Protein content of healthy mouse liver from PBS-injected CD2F1 controls [1-405 of 5269]

Whole livers were taken from adult male CD2F1 mice that received a subcutaneous PBS injection instead of tumour cells and were given vehicle. These animals were the healthy reference in a study of cancer cachexia, a wasting syndrome in which the liver shifts its metabolism and mounts an acute-phase response.

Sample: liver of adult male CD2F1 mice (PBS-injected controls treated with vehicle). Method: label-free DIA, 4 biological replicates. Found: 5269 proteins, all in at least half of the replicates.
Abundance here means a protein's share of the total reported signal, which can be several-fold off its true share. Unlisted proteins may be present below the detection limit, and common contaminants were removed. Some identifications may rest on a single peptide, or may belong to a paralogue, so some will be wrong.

- Ca3 — 23000 ppm
- Gstp1 — 18000 ppm
- Cps1 — 18000 ppm
- Fabp1 — 18000 ppm
- Aldob — 8700 ppm
- Bhmt — 8700 ppm
- Atp5f1b — 7200 ppm
- Csad — 7100 ppm
- Hmgcs2 — 7100 ppm
- Adh1 — 6600 ppm
- Cat — 6500 ppm
- Arg1 — 6100 ppm
- Glud1 — 6100 ppm
- Gstm1 — 6100 ppm
- Atp5f1a — 6100 ppm
- Scp2 — 6100 ppm
- Acaa2 — 5900 ppm
- Ass1 — 5800 ppm
- Eef1a1 — 5700 ppm
- Gapdh — 5300 ppm
- Sod1 — 5100 ppm
- Gnmt — 5000 ppm
- Aldh1a1 — 4900 ppm
- Mgst1 — 4600 ppm
- Selenbp2 — 4600 ppm
- Uox — 4600 ppm
- Aldh2 — 4600 ppm
- Rgn — 4600 ppm
- Pebp1 — 4500 ppm
- Gsta3 — 4400 ppm
- Alb — 4400 ppm
- Rida — 4300 ppm
- Ahcy — 4200 ppm
- Prdx6 — 4100 ppm
- Prdx4 — 4000 ppm
- Prdx1 — 3800 ppm
- Ces3a — 3700 ppm
- Hspe1 — 3600 ppm
- Fbp1 — 3600 ppm
- Otc — 3400 ppm
- Pgrmc1 — 3400 ppm
- Hspd1 — 3400 ppm
- Aldh1l1 — 3400 ppm
- Ugt2b17 — 3400 ppm
- Glo1 — 3300 ppm
- Cyb5a — 3200 ppm
- Sord — 3200 ppm
- Got2 — 3200 ppm
- Etfb — 3100 ppm
- H4c1 — 3000 ppm
- Akr1c6 — 2800 ppm
- Etfa — 2800 ppm
- Cyp2e1 — 2800 ppm
- Atp5po — 2700 ppm
- Mdh1 — 2700 ppm
- Fah — 2600 ppm
- Pc — 2500 ppm
- Ppia — 2400 ppm
- Ddt — 2400 ppm
- Slc25a5 — 2300 ppm
- Hspa8 — 2200 ppm
- Tkfc — 2100 ppm
- Hpd — 2100 ppm
- Eno1 — 2100 ppm
- Krt8 — 2000 ppm
- Hspa5 — 2000 ppm
- Aldh6a1 — 2000 ppm
- Mdh2 — 2000 ppm
- Haao — 2000 ppm
- Gpx1 — 1900 ppm
- Acat1 — 1900 ppm
- Tpi1 — 1900 ppm
- Ldha — 1900 ppm
- Cyp2d10 — 1800 ppm
- Krt18 — 1800 ppm
- P4hb — 1800 ppm
- Mup1 — 1800 ppm
- Cox4i1 — 1700 ppm
- Cs — 1700 ppm
- Cox5b — 1700 ppm
- Prdx5 — 1700 ppm
- Mcee — 1700 ppm
- Adh5 — 1700 ppm
- Pdia6 — 1700 ppm
- Cyp2d26 — 1700 ppm
- Mat1a — 1700 ppm
- Pgk1 — 1600 ppm
- Akr1a1 — 1600 ppm
- Hspa9 — 1600 ppm
- Dbi — 1600 ppm
- Cyp2d9 — 1600 ppm
- Hadhb — 1600 ppm
- Fmo5 — 1600 ppm
- Ephx2 — 1600 ppm
- Ndufa4 — 1600 ppm
- Cox5a — 1600 ppm
- Idh1 — 1600 ppm
- Ptbp1 — 1600 ppm
- Cyp2c29 — 1500 ppm
- Mtco2 — 1500 ppm
- Hsp90b1 — 1500 ppm
- Acsf2 — 1500 ppm
- Tst — 1500 ppm
- Suclg2 — 1500 ppm
- Calr — 1500 ppm
- Apob — 1500 ppm
- Pgam1 — 1400 ppm
- Acadm — 1400 ppm
- Dmgdh — 1400 ppm
- H1-4 — 1400 ppm
- Gstz1 — 1400 ppm
- Hadh — 1400 ppm
- Ces3b — 1400 ppm
- Hsp90ab1 — 1400 ppm
- Uqcrc1 — 1400 ppm
- Pdia3 — 1400 ppm
- Hibadh — 1300 ppm
- Uqcrc2 — 1300 ppm
- Mif — 1300 ppm
- Aldh7a1 — 1300 ppm
- Slc27a2 — 1300 ppm
- Atp5pb — 1300 ppm
- Rps14 — 1300 ppm
- Cox6b1 — 1300 ppm
- Cth — 1300 ppm
- Acsm1 — 1300 ppm
- Mtarc2 — 1300 ppm
- Comt — 1300 ppm
- Bdh1 — 1300 ppm
- Cyp2f2 — 1300 ppm
- Sardh — 1300 ppm
- Txn — 1200 ppm
- Acaa1a — 1200 ppm
- Pfn1 — 1200 ppm
- Asl — 1200 ppm
- Atp5pd — 1200 ppm
- Dlst — 1200 ppm
- Agxt2 — 1200 ppm
- Atp5mf — 1200 ppm
- Rpsa — 1200 ppm
- Hadha — 1200 ppm
- Tkt — 1200 ppm
- Rplp1 — 1200 ppm
- Nudt7 — 1200 ppm
- Vcp — 1200 ppm
- Cox6c — 1100 ppm
- Aldh4a1 — 1100 ppm
- Acsl1 — 1100 ppm
- Rps3 — 1100 ppm
- Hnrnpa2b1 — 1100 ppm
- Aco2 — 1100 ppm
- Adk — 1100 ppm
- Nipsnap1 — 1100 ppm
- Decr1 — 1100 ppm
- Mal2 — 1100 ppm
- Ces2a — 1100 ppm
- Ak2 — 1100 ppm
- Dad1 — 1100 ppm
- Kyat3 — 1100 ppm
- Hgd — 1100 ppm
- Rplp2 — 1100 ppm
- Ces1d — 1100 ppm
- Rpl18 — 1100 ppm
- Acat2 — 1000 ppm
- Ugdh — 1000 ppm
- Dnajb12 — 1000 ppm
- Eci1 — 1000 ppm
- Cyp3a11 — 1000 ppm
- Hsd17b4 — 1000 ppm
- Mup17 — 1000 ppm
- Urah — 1000 ppm
- Sdha — 1000 ppm
- Prdx2 — 1000 ppm
- Rdh7 — 1000 ppm
- Ap2a1 — 990 ppm
- Abhd14b — 990 ppm
- Lsm5 — 980 ppm
- Rpl12 — 970 ppm
- Gcdh — 960 ppm
- Glul — 960 ppm
- Actbl2 — 960 ppm
- Acads — 950 ppm
- Grhpr — 950 ppm
- Echs1 — 950 ppm
- Rps19 — 950 ppm
- Rpl27a — 950 ppm
- Uroc1 — 950 ppm
- Eef2 — 950 ppm
- Mthfd1 — 940 ppm
- Qdpr — 940 ppm
- Hsd11b1 — 940 ppm
- Aifm1 — 930 ppm
- Khk — 930 ppm
- Hsp90aa1 — 920 ppm
- Atp5me — 920 ppm
- Hsd17b10 — 920 ppm
- Park7 — 910 ppm
- Ftcd — 910 ppm
- Gulo — 910 ppm
- Apoa2 — 910 ppm
- Serpina3k — 910 ppm
- Fh — 900 ppm
- Acox1 — 890 ppm
- Rab35 — 890 ppm
- Cltc — 890 ppm
- Cyb5r3 — 880 ppm
- Abcd3 — 880 ppm
- Tubb4b — 880 ppm
- Prdx3 — 880 ppm
- Uqcrh — 880 ppm
- Bckdhb — 870 ppm
- Rpl6 — 870 ppm
- Ppa1 — 860 ppm
- Sod2 — 860 ppm
- Ppib — 850 ppm
- Pgm1 — 850 ppm
- Tf — 850 ppm
- Rps13 — 850 ppm
- Uqcrq — 850 ppm
- Atp5mg — 840 ppm
- Rps10 — 830 ppm
- Phb1 — 820 ppm
- Esd — 820 ppm
- Sdhb — 820 ppm
- Acadl — 810 ppm
- Rps25 — 810 ppm
- Fmo1 — 810 ppm
- Amacr — 810 ppm
- Slc25a13 — 810 ppm
- Aox3 — 810 ppm
- Eef1d — 800 ppm
- Selenbp1 — 800 ppm
- Aldh1a7 — 800 ppm
- Hoga1 — 800 ppm
- Pcbd1 — 800 ppm
- Inmt — 790 ppm
- Maob — 790 ppm
- Rpl14 — 790 ppm
- Pah — 790 ppm
- Sec14l2 — 790 ppm
- Aldh3a2 — 770 ppm
- Ndufs1 — 770 ppm
- Rplp0 — 770 ppm
- Ephx1 — 770 ppm
- Eef1b — 770 ppm
- Mup2 — 760 ppm
- Reep6 — 760 ppm
- Mettl26 — 750 ppm
- Cyp2a5 — 750 ppm
- Rpl7a — 750 ppm
- Tufm — 750 ppm
- Etfdh — 740 ppm
- Cyp27a1 — 740 ppm
- Rpl4 — 740 ppm
- Rmdn2 — 740 ppm
- Rps6 — 740 ppm
- Apoa1 — 740 ppm
- Aldh8a1 — 730 ppm
- Snd1 — 730 ppm
- Aldh9a1 — 730 ppm
- Pygl — 730 ppm
- Lap3 — 730 ppm
- Fdps — 730 ppm
- Ndufs3 — 720 ppm
- Cmbl — 720 ppm
- Spr — 720 ppm
- Tmem205 — 720 ppm
- Rps8 — 720 ppm
- Rpl17 — 720 ppm
- Phb2 — 710 ppm
- Slc25a3 — 710 ppm
- Nme2 — 710 ppm
- Q91V76, Ester hydrolase C11orf54 homolog — 710 ppm
- Tmt1b — 700 ppm
- Cox7a2 — 700 ppm
- Vdac1 — 690 ppm
- Pklr — 690 ppm
- Mtatp8 — 690 ppm
- Slc27a5 — 690 ppm
- Ctsb — 690 ppm
- Glyat — 690 ppm
- Rps3a — 690 ppm
- mt-Nd3 — 680 ppm
- Stard10 — 680 ppm
- Cyp1a2 — 680 ppm
- Acox2 — 660 ppm
- Cycs — 660 ppm
- Psme1 — 660 ppm
- Atp5pf — 660 ppm
- Galm — 660 ppm
- Hmgcl — 660 ppm
- Pbld1 — 650 ppm
- Hint1 — 650 ppm
- Me1 — 650 ppm
- Eef1g — 650 ppm
- Ces1f — 650 ppm
- Gpt — 650 ppm
- Rpl31 — 650 ppm
- Rps18 — 640 ppm
- Ak3 — 640 ppm
- Pcbp1 — 640 ppm
- Acadvl — 640 ppm
- C1qbp — 640 ppm
- Parp9 — 640 ppm
- Fxyd1 — 640 ppm
- Mia3 — 640 ppm
- Parn — 630 ppm
- Dld — 630 ppm
- Rpl7 — 630 ppm
- Pon1 — 630 ppm
- Ces1 — 630 ppm
- Tuba4a — 630 ppm
- Timm13 — 620 ppm
- Ndrg2 — 620 ppm
- Pcca — 620 ppm
- Hnrnpk — 620 ppm
- Tgm2 — 620 ppm
- Anxa6 — 620 ppm
- Cfl1 — 620 ppm
- Cpox — 610 ppm
- Canx — 610 ppm
- Agxt — 610 ppm
- Pzp — 610 ppm
- Ivd — 610 ppm
- Rpl13 — 610 ppm
- Aass — 610 ppm
- Dysf — 600 ppm
- Uqcrfs1 — 600 ppm
- Wars1 — 600 ppm
- Rpl11 — 600 ppm
- Atp5f1d — 590 ppm
- Rps7 — 590 ppm
- Atp5mk — 590 ppm
- Ethe1 — 590 ppm
- Bphl — 580 ppm
- Cyp2c70 — 580 ppm
- Dbt — 580 ppm
- Gsto1 — 580 ppm
- Oat — 580 ppm
- Rpl23 — 580 ppm
- Ddost — 580 ppm
- Pck1 — 570 ppm
- Ugt1a1 — 570 ppm
- Atox1 — 570 ppm
- Cox7c — 570 ppm
- F11r — 570 ppm
- Palld — 570 ppm
- Ehhadh — 570 ppm
- Mttp — 570 ppm
- Anxa5 — 560 ppm
- Atp5f1c — 560 ppm
- Rps4x — 560 ppm
- Gpd1 — 560 ppm
- Suclg1 — 560 ppm
- Ebp — 560 ppm
- Abat — 560 ppm
- Cyp2a12 — 560 ppm
- Tpm3 — 550 ppm
- Rpn1 — 550 ppm
- Pbld2 — 550 ppm
- Nploc4 — 540 ppm
- Cyc1 — 540 ppm
- Psap — 540 ppm
- Ugp2 — 540 ppm
- Adh4 — 540 ppm
- Ttc39c — 540 ppm
- Cyb5b — 540 ppm
- Fgb — 540 ppm
- C8b — 540 ppm
- Hsd3b5 — 530 ppm
- Sucla2 — 530 ppm
- Mblac2 — 530 ppm
- Rps17 — 520 ppm
- Mecr — 520 ppm
- Ahsa1 — 520 ppm
- Rpl8 — 520 ppm
- Eif5a — 520 ppm
- Actn4 — 520 ppm
- Ugt2a3 — 520 ppm
- Mpst — 520 ppm
- Pccb — 510 ppm
- Bckdha — 510 ppm
- Hacl1 — 510 ppm
- Rps9 — 510 ppm
- Rpl27 — 510 ppm
- Uqcrb — 510 ppm
- Calm1/Calm2/Calm3 — 500 ppm
- Cyp3a25 — 500 ppm
- Lrrc59 — 500 ppm
- Rpl22 — 500 ppm
- Gstt1 — 490 ppm
- Atad3a — 490 ppm
- Suox — 490 ppm
- Aadac — 490 ppm
- Akr7a2 — 490 ppm
- Por — 490 ppm
- Rps2 — 490 ppm
- Add3 — 480 ppm
- Acad10 — 480 ppm
- Ywhae — 480 ppm
- Ssr1 — 480 ppm
- Rps20 — 480 ppm
- Lgals9 — 480 ppm
- Rps28 — 480 ppm
- Atp1b1 — 480 ppm

Urea-cycle enzymes (Cps1, Arg1, Ass1, Otc), liver fatty acid-binding protein and several glutathione S-transferases rank near the top, as expected for hepatocyte-rich tissue. Haemoglobin chains are also among the most abundant proteins, which probably reflects residual blood in the tissue.